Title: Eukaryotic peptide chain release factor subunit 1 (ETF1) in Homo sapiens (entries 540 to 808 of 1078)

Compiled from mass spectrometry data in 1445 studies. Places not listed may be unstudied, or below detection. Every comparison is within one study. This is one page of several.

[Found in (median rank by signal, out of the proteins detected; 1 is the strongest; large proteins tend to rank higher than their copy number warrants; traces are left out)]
* UPMM2 cells  #870 of 3000 (1 study)
* HFF-1 cells (Homo sapiens with Monkeypox virus)  #880 of 3000 (1 study)
* Hs 578T cells  #1200 of 5600 (2 studies, 770 to 1600)
* SK-HEP-1 cells  #970 of 3600 (1 study)
* peripheral blood mononuclear cells  #1200 of 5900 (5 studies, 720 to 1600)
* skin  #940 of 3400 (10 studies, middle half 640 to 1600)
* transplanted colon organoids  #1100 of 4700 (1 study)
* pancreas  #960 of 3600 (6 studies, 850 to 1200)
* bone marrow mesenchymal stromal cells  #1100 of 4800 (2 studies, 1100 to 1200)
* head and neck squamous cell carcinoma tumor  #1600 of 9200 (1 study)
* SiHa cells (Homo sapiens with Human papillomavirus type 16)  #1000 of 3900 (1 study)
* PANC-1 and stellate cell co-culture  #770 of 2200 (1 study)
* lung microvascular endothelial cells  #1100 of 4600 (1 study)
* dentate gyrus  #1100 of 4900 (1 study)
* OMM2.3 cells  #940 of 3300 (1 study)
* gastric tumor tissue  #640 of 1500 (1 study)
* brain  #1200 of 5700 (2 studies, 830 to 1700)
* LNCaP-abl cells  #720 of 1900 (1 study)
* memory T cells  #1200 of 5500 (1 study)
* RT-112 cells  #840 of 2600 (2 studies, 320 to 1400)
* IMR-32 cells  #930 of 3200 (1 study)
* placenta  #760 of 2100 (2 studies, 410 to 1100)
* colorectal tumor  #1100 of 4000 (5 studies, 340 to 1400)
* carotid atherosclerotic plaque  #1100 of 4400 (1 study)
* ACH-3P cells  #850 of 2600 (1 study)
* cancer cell lines  #1400 of 6900 (2 studies, 580 to 2200)
* coronary artery smooth muscle cells  #1000 of 3600 (2 studies, 980 to 1000)
* iPSC-derived cardiac cells  #1400 of 6800 (1 study)
* 3D bone model  #980 of 3300 (1 study)
* prefrontal cortex  #1600 of 8500 (1 study)
* KG-1 cells  #1300 of 6000 (1 study)
* adipocytes  #1000 of 3700 (2 studies, 660 to 1400)
* Huh7 xenograft tumor (Homo sapiens with Mus musculus)  #1100 of 4400 (1 study)
* DKFZ-BT66 cells  #1300 of 5700 (1 study)
* ALL-SIL cells  #980 of 3300 (1 study)
* kidney tubules  #1200 of 5000 (1 study)
* peripheral blood AML blasts  #1300 of 5500 (1 study)
* NCM460 cells  #640 of 1300 (1 study)
* AC16 cells (Homo sapiens with Severe acute respiratory syndrome coronavirus 2)  #1200 of 4400 (1 study)
* lung tumor  #1200 of 4700 (5 studies, 730 to 1900)
* iPSC-derived microglia  #1200 of 4800 (4 studies, 940 to 1600)
* peripheral blood leukemia cells  #1300 of 5600 (3 studies, 1200 to 1500)
* chronic lymphocytic leukemia cells  #1100 of 3800 (3 studies, 1000 to 2300)
* induced neurons  #1400 of 5900 (5 studies, 930 to 1700)
* prostate cancer organoids  #1500 of 7100 (1 study)
* C-33 A cells  #650 of 1400 (1 study)
* breast cell lines  #860 of 2300 (1 study)
* Merkel cell carcinoma xenograft tumor (Homo sapiens with Mus musculus)  #1800 of 11000 (1 study)
* naive T cells  #1300 of 5400 (1 study)
* cytotrophoblast progenitor cells  #960 of 2900 (1 study)
* jejunal mucosa  #1400 of 6400 (1 study)
* SNU-475 cells  #580 of 1000 (1 study)
* glioblastoma tumor  #1000 of 3100 (1 study)
* bronchoalveolar lavage fluid  #1000 of 3200 (2 studies, 650 to 1400)
* esophagus  #960 of 2800 (6 studies, 640 to 1300)
* kidney tubulointerstitium  #1500 of 6800 (1 study)
* colon organoids  #1100 of 3300 (3 studies, 770 to 1100)
* KG-1a cells  #1400 of 6000 (1 study)
* CD34+ bone marrow cells  #1200 of 4100 (1 study)
* primary hepatocytes  #1300 of 5400 (2 studies, 1300 to 1400)
* C3A cells  #1100 of 3400 (1 study)
* OSU-CLL cells  #530 of 840 (1 study)
* induced regulatory T cells  #1100 of 3500 (1 study)
* skull bone marrow  #1200 of 4300 (1 study)
* intermediate monocytes  #1200 of 4100 (1 study)
* pancreatic tumor epithelium  #1000 of 3200 (1 study)
* CD4+ T cells  #1300 of 5200 (4 studies, 720 to 1600)
* SET-2 cells  #1400 of 5900 (1 study)
* bronchial epithelial cells (Homo sapiens with Severe acute respiratory syndrome coronavirus 2)  #1400 of 5400 (1 study)
* macrophages  #1100 of 3600 (2 studies, 1000 to 1200)
* SiHa cells  #700 of 1400 (1 study)
* pancreatic tumor  #1300 of 5100 (4 studies, 1100 to 1400)
* RC-K8 cells  #1700 of 7800 (1 study)
* jejunal enterocytes  #1500 of 6200 (1 study)
* pleura  #1400 of 5500 (1 study)
* myoblasts  #970 of 2700 (2 studies, 780 to 1200)
* stratum corneum  #1100 of 3500 (1 study)
* pancreatic islets  #1300 of 4700 (3 studies, 830 to 1500)
* trigeminal ganglion  #900 of 2300 (1 study)
* bronchial epithelial cells (Homo sapiens with Severe acute respiratory syndrome-related coronavirus)  #1400 of 5400 (1 study)
* iPSC-derived cardiomyocytes  #1300 of 4600 (8 studies, middle half 980 to 1800)
* skeletal muscle myotubes  #1100 of 3400 (2 studies, 880 to 1300)
* colon mucosa  #1200 of 3700 (4 studies, 1100 to 1300)
* intrahepatic cholangiocarcinoma cell lines  #980 of 2700 (1 study)
* lung  #1200 of 4000 (8 studies, middle half 820 to 1400)
* podocytes  #980 of 2700 (2 studies, 570 to 1400)
* oocytes  #830 of 1900 (1 study)
* differentiated neurons  #1100 of 3200 (1 study)
* teratoma  #1100 of 3400 (1 study)
* cardiac organoids  #1400 of 5200 (2 studies, 1100 to 1700)
* HCA2 fibroblasts  #850 of 2000 (1 study)
* alveolar type 2 epithelial cells  #970 of 2600 (1 study)
* ReN-derived astrocytes  #920 of 2300 (1 study)
* SEM cells  #1700 of 8100 (1 study)
* neural stem cell spheroids  #990 of 2600 (1 study)
* patient-derived glioblastoma cells  #1200 of 4100 (1 study)
* honeycomb cyst airway  #1100 of 3500 (1 study)
* CD8+ T cell clones  #1000 of 2800 (1 study)
* OV231 cells  #1600 of 7200 (1 study)
* brainstem  #1200 of 4000 (1 study)
* pancreatic cancer cell lines  #1100 of 3500 (1 study)
* sperm  #980 of 2600 (9 studies, middle half 900 to 1300)
* vertebra  #1500 of 5700 (1 study)
* temporal cortex  #1400 of 4800 (2 studies, 1300 to 1400)
* epithelial cells  #1000 of 2900 (1 study)
* blood neutrophils  #1200 of 3900 (8 studies, middle half 1100 to 1700)
* BxPC-3 cells  #1100 of 3300 (3 studies, 700 to 1100)
* gingiva  #740 of 1400 (1 study)
* myotubes  #990 of 2500 (3 studies, 820 to 1500)
* blood serum  #720 of 1300 (1 study)
* circulating osteoprogenitor cells  #1100 of 2900 (1 study)
* valve interstitial cells  #1700 of 7600 (1 study)
* CD4+CCR6+ T cells  #1400 of 5000 (1 study)
* gingival crevicular fluid (Homo sapiens with microbial community)  #990 of 2500 (1 study)
* bone marrow plasma cells  #1400 of 4900 (2 studies, 830 to 2000)
* CuFi-5 cells  #1200 of 3700 (1 study)
* amniotic fluid cells  #1000 of 2700 (1 study)
* myoblasts (Homo sapiens with Zika virus)  #1200 of 3300 (1 study)
* bone marrow leukemic blasts  #940 of 2200 (1 study)
* QH cells  #1200 of 3500 (1 study)
* colon  #1300 of 4400 (7 studies, 1100 to 2200)
* olfactory mucosa  #1200 of 3300 (1 study)
* pancreatic ductal adenocarcinoma cells  #770 of 1400 (1 study)
* astrocytes (Homo sapiens with Severe acute respiratory syndrome coronavirus 2)  #1500 of 5600 (1 study)
* THP-1 cells (Homo sapiens with Mycobacterium marinum)  #1100 of 3100 (1 study)
* thoracic aorta  #1700 of 6800 (1 study)
* NB4 cells  #1400 of 4900 (2 studies, 1200 to 1700)
* PeTa cells  #1300 of 3700 (1 study)
* brown adipocytes  #1100 of 3100 (1 study)
* kidney organoids  #1300 of 3800 (2 studies, 1200 to 1400)
* cartilage chondrocytes  #1200 of 3100 (1 study)
* cortical organoids  #1500 of 4900 (4 studies, 800 to 2300)
* frontal cortex  #1300 of 4100 (3 studies, 1300 to 2200)
* pelvis  #1500 of 5400 (1 study)
* RERF-LC-KJ cells  #1200 of 3300 (1 study)
* SK-N-SH cells (Homo sapiens with Severe acute respiratory syndrome coronavirus 2)  #1400 of 4600 (1 study)
* BeWo b30 cells  #1300 of 4000 (1 study)
* brainstem organoids  #1200 of 3000 (1 study)
* blood  #1200 of 3400 (1 study)
* ocular surface  #850 of 1600 (1 study)
* HLE-B3 cells  #1400 of 4600 (1 study)
* anterior lens capsule  #1600 of 5500 (1 study)
* hepatic progenitor cells  #1200 of 3400 (1 study)
* tonsil  #1300 of 3600 (2 studies, 1000 to 1600)
* gastric tumor tissue immune cells  #870 of 1600 (1 study)
* colorectal adenoma  #1600 of 5200 (2 studies, 1000 to 2100)
* anus  #1100 of 2600 (1 study)
* hepatocyte-like cells  #1200 of 3300 (1 study)
* white matter  #1300 of 3600 (3 studies, 980 to 1500)
* AMO-1 cells  #1400 of 3900 (2 studies, 1000 to 1700)
* pancreatic neuroendocrine neoplasm  #1800 of 7000 (1 study)
* internal thoracic artery endothelial cells  #1200 of 3000 (1 study)
* LGG275 astrocytoma cells  #1600 of 5300 (1 study)
* urinary bladder  #1200 of 3100 (2 studies, 920 to 1500)
* infected red blood cells (Plasmodium falciparum with Homo sapiens)  #960 of 1900 (1 study)
* astrocytes (Homo sapiens with Human immunodeficiency virus 1 with Severe acute respiratory syndrome coronavirus 2)  #1600 of 5600 (1 study)
* uterine fluid  #1100 of 2400 (1 study)
* thyroid gland  #1400 of 4100 (2 studies, 980 to 1900)
* endometrial stromal cells  #790 of 1300 (1 study)
* skin mast cells  #1200 of 2900 (1 study)
* endometrium  #1400 of 4000 (1 study)
* pheochromocytoma cells  #1300 of 3600 (1 study)
* exocrine pancreas parenchyma  #1100 of 2500 (1 study)
* liver  #1500 of 4700 (20 studies, middle half 1300 to 1700)
* BT40 cells  #1500 of 4600 (1 study)
* liver spheroids  #1700 of 5900 (1 study)
* neutrophils  #1300 of 3100 (4 studies, 950 to 1400)
* RMG-1 cells  #1100 of 2500 (1 study)
* upper respiratory tract swabs (Homo sapiens with Severe acute respiratory syndrome coronavirus 2)  #790 of 1200 (1 study)
* frontal lobe  #1300 of 3000 (1 study)
* glioblastoma stem cells  #1200 of 2900 (2 studies, 830 to 1700)
* iPSC-derived cardioids  #1600 of 4600 (1 study)
* occipital artery  #1500 of 4200 (1 study)
* H1975 cells  #1300 of 3000 (1 study)
* H1944 cells  #1200 of 2700 (1 study)
* dermis  #1200 of 2500 (2 studies, 1100 to 1200)
* monocytes  #1300 of 2900 (4 studies, 1200 to 2000)
* induced hepatocytes  #1800 of 5900 (1 study)
* Purkinje cells  #1400 of 3400 (1 study)
* monocytes (Homo sapiens with Zika virus)  #1300 of 2800 (1 study)
* vertebra bone marrow  #1700 of 5400 (1 study)
* intervertebral disc (Homo sapiens with Mycobacterium tuberculosis)  #880 of 1400 (1 study)
* fibroblastic foci  #1200 of 2700 (1 study)
* pelvis bone marrow  #1800 of 5500 (1 study)
* EBC-1 cells  #1700 of 5000 (2 studies, 1400 to 1900)
* HSC-6 cells  #1400 of 3200 (1 study)
* pluripotent stem cell-derived neurons  #1500 of 4100 (1 study)
* liver microtissues  #860 of 1300 (1 study)
* menstrual blood-derived mesenchymal stem cells  #860 of 1300 (1 study)
* intestine  #1200 of 2600 (1 study)
* iPSC-derived neural stem cells (Homo sapiens with Zika virus)  #940 of 1500 (1 study)
* gastric tumor stroma  #960 of 1500 (1 study)
* kidney  #1500 of 3600 (6 studies, 1000 to 2300)
* BPH1 cells  #970 of 1600 (1 study)
* adipose tissue mast cells  #1300 of 3000 (1 study)
* cardiac microtissue  #1400 of 3300 (1 study)
* cerebral cortex  #1800 of 5500 (5 studies, 1400 to 2100)
* bone marrow  #1500 of 3800 (2 studies, 1100 to 2000)
* N/TERT-1 keratinocytes  #2100 of 6900 (1 study)
* semen  #1100 of 1800 (1 study)
* thyroid  #1100 of 1900 (1 study)
* pancreatic stroma  #1900 of 5300 (1 study)
* skeletal muscle  #1400 of 3200 (7 studies, 990 to 2300)
* hepatocytes  #1600 of 3800 (6 studies, 1200 to 1900)
* heart left ventricle  #1900 of 5500 (3 studies, 1000 to 1900)
* esophageal epithelium  #1300 of 2500 (1 study)
* tumor  #2000 of 6200 (1 study)
* epidermal keratinocytes  #1400 of 2900 (3 studies, 880 to 1900)
* left atrium  #1900 of 5300 (1 study)
* myospheres  #1300 of 2500 (1 study)
* pancreatic tumor stroma  #1100 of 1900 (1 study)
* sonicate fluid  #1400 of 2700 (1 study)
* epithelium overlying fibroblastic foci  #1300 of 2500 (1 study)
* olfactory bulb  #1400 of 3000 (2 studies, 1300 to 1500)
* skull  #1700 of 4200 (2 studies, 1500 to 1900)
* stem cell-derived islets  #1800 of 4700 (1 study)
* glioblastoma primary cells  #1500 of 3200 (1 study)
* prostate  #1300 of 2500 (3 studies, 1000 to 1500)
* monocyte-derived dendritic cells  #1200 of 2100 (1 study)
* aortic valve  #1600 of 3800 (1 study)
* lung alveoli  #1100 of 1700 (1 study)
* colon submucosa/wall  #1400 of 3000 (1 study)
* SGBS preadipocytes  #1400 of 2600 (1 study)
* thrombus  #1300 of 2300 (1 study)
* ileum  #1600 of 3500 (1 study)
* soleus muscle  #1600 of 3600 (1 study)
* CD3+ T cells  #1500 of 3100 (1 study)
* femoral artery  #1600 of 3600 (1 study)
* proximal tubular epithelial cells  #2100 of 6400 (1 study)
* premotor cortex  #1600 of 3700 (1 study)
* CD8+ T cells  #1400 of 2600 (3 studies, 400 to 1400)
* PEO1 cells  #2200 of 6300 (1 study)
* bile  #1200 of 2000 (2 studies)
* heart  #1800 of 4300 (2 studies, 1700 to 1900)
* substantia nigra  #1900 of 5000 (2 studies, 1100 to 2700)
* regulatory T cells  #1500 of 3100 (1 study)
* umbilical cord blood  #1300 of 2200 (1 study)
* medulla oblongata  #1500 of 2900 (1 study)
* peripheral blood leukocytes  #1800 of 4100 (1 study)
* adrenal medulla  #1400 of 2400 (1 study)
* paraganglioma  #1700 of 3500 (1 study)
* SCC-25 cells  #1600 of 3300 (1 study)
* visceral adipose tissue  #1400 of 2400 (2 studies, 1300 to 1500)
* sputum  #1300 of 1900 (2 studies, 1200 to 1300)
* interventricular septum  #2100 of 5400 (1 study)
* left ventricle  #2100 of 5000 (5 studies, 1600 to 2600)
* HepaRG cells  #1400 of 2200 (3 studies, 1200 to 1400)
* conventional CD4+ T cells  #1600 of 3000 (1 study)
* nasal epithelium ALI culture (Homo sapiens with Severe acute respiratory syndrome coronavirus 2)  #2000 of 4300 (1 study)
* placental villi (Homo sapiens with Zika virus)  #1700 of 3200 (1 study)
* hepatocyte spheroids  #1700 of 3200 (3 studies, 970 to 1800)
* craniopharyngioma  #1800 of 3600 (1 study)
* meningioma  #1400 of 2100 (1 study)
* bile duct  #2100 of 4600 (1 study)
* MDA-MB-435 cells  #1400 of 2000 (1 study)
* nasal epithelium ALI culture  #2000 of 4300 (1 study)
* HBLAK cells  #1500 of 2400 (1 study)
* high-grade glioma  #1800 of 3500 (2 studies, 1000 to 2700)
* hippocampus  #2000 of 4200 (3 studies, 2000 to 2700)
* meninges  #1700 of 2800 (2 studies, 1600 to 1700)
* right atrium  #2300 of 5200 (2 studies, 2100 to 2500)
* right atrial appendage  #2000 of 3900 (1 study)
* choroid plexus organoids  #2600 of 6300 (1 study)
* temporal artery  #2100 of 4200 (1 study)
* HSMM-C3 cells  #2100 of 4100 (1 study)
* left ventricle myocardium  #1800 of 2800 (1 study)
* midbrain organoids  #2700 of 6300 (1 study)
* myocardium  #1800 of 2800 (1 study)
* placental villi  #1900 of 3200 (1 study)